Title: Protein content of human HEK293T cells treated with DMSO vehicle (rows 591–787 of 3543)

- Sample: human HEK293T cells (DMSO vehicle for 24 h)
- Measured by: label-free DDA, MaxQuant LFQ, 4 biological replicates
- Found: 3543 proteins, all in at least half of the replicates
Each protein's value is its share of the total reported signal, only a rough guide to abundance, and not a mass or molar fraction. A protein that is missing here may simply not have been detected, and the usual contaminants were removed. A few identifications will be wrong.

591. MAT2A (S-adenosylmethionine synthase isoform type-2) | 0.028%
592. TES (Testin) | 0.028%
593. PRRC2A (Protein PRRC2A) | 0.028%
594. GOT1 (Aspartate aminotransferase, cytoplasmic) | 0.028%
595. SYAP1 (Synapse-associated protein 1) | 0.028%
596. DKC1 (H/ACA ribonucleoprotein complex subunit DKC1) | 0.028%
597. PRKAR2A (cAMP-dependent protein kinase type II-alpha regulatory subunit) | 0.028%
598. SFXN1 (Sideroflexin-1) | 0.028%
599. LBR (Delta(14)-sterol reductase LBR) | 0.028%
600. UBE2V2 (Ubiquitin-conjugating enzyme E2 variant 2) | 0.028%
601. DNAJC7 (DnaJ homolog subfamily C member 7) | 0.028%
602. COPB2 (Coatomer subunit beta') | 0.027%
603. TFAM (Transcription factor A, mitochondrial) | 0.027%
604. PSMD4 (26S proteasome non-ATPase regulatory subunit 4) | 0.027%
605. NSF (Vesicle-fusing ATPase) | 0.027%
606. PSMD13 (26S proteasome non-ATPase regulatory subunit 13) | 0.027%
607. CALU (Calumenin) | 0.027%
608. H1-10 (Histone H1.10) | 0.027%
609. ABCF2 (ATP-binding cassette sub-family F member 2) | 0.027%
610. PSPC1 (Paraspeckle component 1) | 0.027%
611. RALY (RNA-binding protein Raly) | 0.027%
612. COX5A (Cytochrome c oxidase subunit 5A, mitochondrial) | 0.027%
613. ANXA11 (Annexin A11) | 0.027%
614. UBA2 (SUMO-activating enzyme subunit 2) | 0.027%
615. PNP (Purine nucleoside phosphorylase) | 0.027%
616. EIF5 (Eukaryotic translation initiation factor 5) | 0.027%
617. MTA2 (Metastasis-associated protein MTA2) | 0.027%
618. RPS24 (Small ribosomal subunit protein eS24) | 0.027%
619. ATP5PB (ATP synthase peripheral stalk subunit b, mitochondrial) | 0.027%
620. STAU1 (Double-stranded RNA-binding protein Staufen homolog 1) | 0.027%
621. FKBP3 (Peptidyl-prolyl cis-trans isomerase FKBP3) | 0.027%
622. SKP1 (S-phase kinase-associated protein 1) | 0.027%
623. U2SURP (U2 snRNP-associated SURP motif-containing protein) | 0.026%
624. PRMT5 (Protein arginine N-methyltransferase 5) | 0.026%
625. ACTR3 (Actin-related protein 3) | 0.026%
626. TSNAX (Translin-associated protein X) | 0.026%
627. AFDN (Afadin) | 0.026%
628. NAP1L1 (Nucleosome assembly protein 1-like 1) | 0.026%
629. U2AF1 (Splicing factor U2AF 35 kDa subunit) | 0.026%
630. WARS1 (Tryptophan--tRNA ligase, cytoplasmic) | 0.026%
631. SDHA (Succinate dehydrogenase [ubiquinone] flavoprotein subunit, mitochondrial) | 0.026%
632. ATP2A2 (Sarcoplasmic/endoplasmic reticulum calcium ATPase 2) | 0.026%
633. BPNT1 (3'(2'),5'-bisphosphate nucleotidase 1) | 0.026%
634. DSTN (Destrin) | 0.026%
635. DNAJA2 (DnaJ homolog subfamily A member 2) | 0.026%
636. EIF1 (Eukaryotic translation initiation factor 1) | 0.026%
637. MDC1 (Mediator of DNA damage checkpoint protein 1) | 0.025%
638. PSMD7 (26S proteasome non-ATPase regulatory subunit 7) | 0.025%
639. GCN1 (Stalled ribosome sensor GCN1) | 0.025%
640. GLOD4 (Glyoxalase domain-containing protein 4) | 0.025%
641. BAG3 (BAG family molecular chaperone regulator 3) | 0.025%
642. NAA50 (N-alpha-acetyltransferase 50) | 0.025%
643. DHX15 (ATP-dependent RNA helicase DHX15) | 0.025%
644. ACADM (Medium-chain specific acyl-CoA dehydrogenase, mitochondrial) | 0.025%
645. COPG1 (Coatomer subunit gamma-1) | 0.025%
646. CHCHD3 (MICOS complex subunit MIC19) | 0.025%
647. HSPA4L (Heat shock 70 kDa protein 4L) | 0.025%
648. DDX19A (ATP-dependent RNA helicase DDX19A) | 0.025%
649. TXNL1 (Thioredoxin-like protein 1) | 0.025%
650. SRP72 (Signal recognition particle subunit SRP72) | 0.025%
651. IRS4 (Insulin receptor substrate 4) | 0.025%
652. TPM3 (Tropomyosin alpha-3 chain) | 0.025%
653. ERP44 (Endoplasmic reticulum resident protein 44) | 0.025%
654. DPP9 (Dipeptidyl peptidase 9) | 0.024%
655. TPD52L2 (Tumor protein D54) | 0.024%
656. RBM8A (RNA-binding protein 8A) | 0.024%
657. SUMO1 (Small ubiquitin-related modifier 1) | 0.024%
658. PABPN1 (Polyadenylate-binding protein 2) | 0.024%
659. ASNS (Asparagine synthetase [glutamine-hydrolyzing]) | 0.024%
660. PSMB3 (Proteasome subunit beta type-3) | 0.024%
661. ENAH (Protein enabled homolog) | 0.024%
662. DNM2 (Dynamin-2) | 0.024%
663. ATXN2L (Ataxin-2-like protein) | 0.024%
664. SARS1 (Serine--tRNA ligase, cytoplasmic) | 0.024%
665. MAP2K1 (Dual specificity mitogen-activated protein kinase kinase 1) | 0.024%
666. PRDX5 (Peroxiredoxin-5, mitochondrial) | 0.024%
667. BAG2 (BAG family molecular chaperone regulator 2) | 0.024%
668. PSME1 (Proteasome activator complex subunit 1) | 0.024%
669. CA2 (Carbonic anhydrase 2) | 0.024%
670. NOP2 (28S rRNA (cytosine(4447)-C(5))-methyltransferase) | 0.024%
671. SEC31A (Protein transport protein Sec31A) | 0.024%
672. TUBB8 (Tubulin beta-8 chain) | 0.024%
673. PIR (Pirin) | 0.024%
674. RAC1/RAC2 (Ras-related C3 botulinum toxin substrate 1) | 0.023%
675. ZNF326 (DBIRD complex subunit ZNF326) | 0.023%
676. IGF2BP3 (Insulin-like growth factor 2 mRNA-binding protein 3) | 0.023%
677. HNRNPUL1 (Heterogeneous nuclear ribonucleoprotein U-like protein 1) | 0.023%
678. SLK (STE20-like serine/threonine-protein kinase) | 0.023%
679. CPSF6 (Cleavage and polyadenylation specificity factor subunit 6) | 0.023%
680. ANP32B (Acidic leucine-rich nuclear phosphoprotein 32 family member B) | 0.023%
681. EIF1AX/EIF1AY (Eukaryotic translation initiation factor 1A, X-chromosomal) | 0.023%
682. APRT (Adenine phosphoribosyltransferase) | 0.023%
683. UBE2M (NEDD8-conjugating enzyme Ubc12) | 0.023%
684. ZC3H15 (Zinc finger CCCH domain-containing protein 15) | 0.023%
685. PPP1CC (Serine/threonine-protein phosphatase PP1-gamma catalytic subunit) | 0.023%
686. FXR2 (RNA-binding protein FXR2) | 0.023%
687. DBI (Acyl-CoA-binding protein) | 0.023%
688. CIAPIN1 (Anamorsin) | 0.023%
689. TCEA1 (Transcription elongation factor A protein 1) | 0.023%
690. FABP5 (Fatty acid-binding protein 5) | 0.022%
691. CLTA (Clathrin light chain A) | 0.022%
692. DNAJB1 (DnaJ homolog subfamily B member 1) | 0.022%
693. RANBP2 (E3 SUMO-protein ligase RanBP2) | 0.022%
694. PYCR2 (Pyrroline-5-carboxylate reductase 2) | 0.022%
695. PRDX4 (Peroxiredoxin-4) | 0.022%
696. MAGED2 (Melanoma-associated antigen D2) | 0.022%
697. NDUFS3 (NADH dehydrogenase [ubiquinone] iron-sulfur protein 3, mitochondrial) | 0.022%
698. PCNP (PEST proteolytic signal-containing nuclear protein) | 0.022%
699. HNRNPUL2 (Heterogeneous nuclear ribonucleoprotein U-like protein 2) | 0.022%
700. LUC7L3 (Luc7-like protein 3) | 0.022%
701. COX4I1 (Cytochrome c oxidase subunit 4 isoform 1, mitochondrial) | 0.022%
702. NKRF (NF-kappa-B-repressing factor) | 0.022%
703. PSME3 (Proteasome activator complex subunit 3) | 0.022%
704. PFKP (ATP-dependent 6-phosphofructokinase, platelet type) | 0.022%
705. PPIF (Peptidyl-prolyl cis-trans isomerase F, mitochondrial) | 0.022%
706. HADH (Hydroxyacyl-coenzyme A dehydrogenase, mitochondrial) | 0.022%
707. SGTA (Small glutamine-rich tetratricopeptide repeat-containing protein alpha) | 0.022%
708. IDE (Insulin-degrading enzyme) | 0.022%
709. SLC25A3 (Solute carrier family 25 member 3) | 0.022%
710. NAXE (NAD(P)H-hydrate epimerase) | 0.022%
711. HK1 (Hexokinase-1) | 0.022%
712. AIMP1 (Aminoacyl tRNA synthase complex-interacting multifunctional protein 1) | 0.022%
713. PAFAH1B1 (Platelet-activating factor acetylhydrolase IB subunit beta) | 0.022%
714. AASDHPPT (L-aminoadipate-semialdehyde dehydrogenase-phosphopantetheinyl transferase) | 0.022%
715. ADSS2 (Adenylosuccinate synthetase isozyme 2) | 0.022%
716. HMGB3 (High mobility group protein B3) | 0.022%
717. ARPC3 (Actin-related protein 2/3 complex subunit 3) | 0.021%
718. PSIP1 (PC4 and SFRS1-interacting protein) | 0.021%
719. SRSF10 (Serine/arginine-rich splicing factor 10) | 0.021%
720. COPB1 (Coatomer subunit beta) | 0.021%
721. CCAR1 (Cell division cycle and apoptosis regulator protein 1) | 0.021%
722. NSUN2 (RNA cytosine C(5)-methyltransferase NSUN2) | 0.021%
723. CHMP4B (Charged multivesicular body protein 4b) | 0.021%
724. PLIN3 (Perilipin-3) | 0.021%
725. PSMB4 (Proteasome subunit beta type-4) | 0.021%
726. HMGN5 (High mobility group nucleosome-binding domain-containing protein 5) | 0.021%
727. G6PD (Glucose-6-phosphate 1-dehydrogenase) | 0.021%
728. CEP170 (Centrosomal protein of 170 kDa) | 0.021%
729. RPS29 (Small ribosomal subunit protein uS14) | 0.021%
730. CTSD (Cathepsin D) | 0.021%
731. STOML2 (Stomatin-like protein 2, mitochondrial) | 0.021%
732. CKAP4 (Cytoskeleton-associated protein 4) | 0.021%
733. RPS15 (Small ribosomal subunit protein uS19) | 0.021%
734. USP7 (Ubiquitin carboxyl-terminal hydrolase 7) | 0.021%
735. LARS1 (Leucine--tRNA ligase, cytoplasmic) | 0.021%
736. TCOF1 (Treacle protein) | 0.021%
737. UCHL3 (Ubiquitin carboxyl-terminal hydrolase isozyme L3) | 0.021%
738. MAP2K2 (Dual specificity mitogen-activated protein kinase kinase 2) | 0.021%
739. GNB1 (Guanine nucleotide-binding protein G(I)/G(S)/G(T) subunit beta-1) | 0.02%
740. TIMM44 (Mitochondrial import inner membrane translocase subunit TIM44) | 0.02%
741. XPO1 (Exportin-1) | 0.02%
742. ALDH1A2 (Retinal dehydrogenase 2) | 0.02%
743. ANXA7 (Annexin A7) | 0.02%
744. S100A13 (Protein S100-A13) | 0.02%
745. RAB10 (Ras-related protein Rab-10) | 0.02%
746. EIF4G2 (Eukaryotic translation initiation factor 4 gamma 2) | 0.02%
747. METAP2 (Methionine aminopeptidase 2) | 0.02%
748. CSTB (Cystatin-B) | 0.02%
749. AK1 (Adenylate kinase isoenzyme 1) | 0.02%
750. RBM39 (RNA-binding protein 39) | 0.02%
751. TACC3 (Transforming acidic coiled-coil-containing protein 3) | 0.02%
752. CPSF7 (Cleavage and polyadenylation specificity factor subunit 7) | 0.02%
753. BLMH (Bleomycin hydrolase) | 0.02%
754. MYBBP1A (Myb-binding protein 1A) | 0.02%
755. PLEC (Plectin) | 0.02%
756. SH3GL1 (Endophilin-A2) | 0.02%
757. PPP5C (Serine/threonine-protein phosphatase 5) | 0.02%
758. ESD (S-formylglutathione hydrolase) | 0.02%
759. PPID (Peptidyl-prolyl cis-trans isomerase D) | 0.02%
760. TUBA1C (Tubulin alpha-1C chain) | 0.02%
761. NUDT21 (Cleavage and polyadenylation specificity factor subunit 5) | 0.02%
762. BAG6 (Large proline-rich protein BAG6) | 0.02%
763. SON (Protein SON) | 0.02%
764. EIF3J (Eukaryotic translation initiation factor 3 subunit J) | 0.02%
765. RPL22L1 (Ribosomal protein eL22-like) | 0.02%
766. AFG3L2 (Mitochondrial inner membrane m-AAA protease component AFG3L2) | 0.02%
767. SAR1A (Small COPII coat GTPase SAR1A) | 0.019%
768. SLC3A2 (Amino acid transporter heavy chain SLC3A2) | 0.019%
769. ADRM1 (Proteasomal ubiquitin receptor ADRM1) | 0.019%
770. HECTD1 (E3 ubiquitin-protein ligase HECTD1) | 0.019%
771. TRA2A (Transformer-2 protein homolog alpha) | 0.019%
772. EIF6 (Eukaryotic translation initiation factor 6) | 0.019%
773. MACROH2A1 (Core histone macro-H2A.1) | 0.019%
774. PRKAR1A (cAMP-dependent protein kinase type I-alpha regulatory subunit) | 0.019%
775. DIS3 (Exosome complex exonuclease RRP44) | 0.019%
776. HNRNPH2 (Heterogeneous nuclear ribonucleoprotein H2) | 0.019%
777. YBX3 (Y-box-binding protein 3) | 0.019%
778. VAT1 (Synaptic vesicle membrane protein VAT-1 homolog) | 0.019%
779. CYCS (Cytochrome c) | 0.019%
780. IPO5 (Importin-5) | 0.019%
781. AIMP2 (Aminoacyl tRNA synthase complex-interacting multifunctional protein 2) | 0.019%
782. NAMPT (Nicotinamide phosphoribosyltransferase) | 0.019%
783. RBM25 (RNA-binding protein 25) | 0.019%
784. CDC42 (Cell division control protein 42 homolog) | 0.019%
785. COPS4 (COP9 signalosome complex subunit 4) | 0.019%
786. ACTR2 (Actin-related protein 2) | 0.019%
787. UQCRFS1/UQCRFS1P1 (Cytochrome b-c1 complex subunit Rieske, mitochondrial) | 0.019%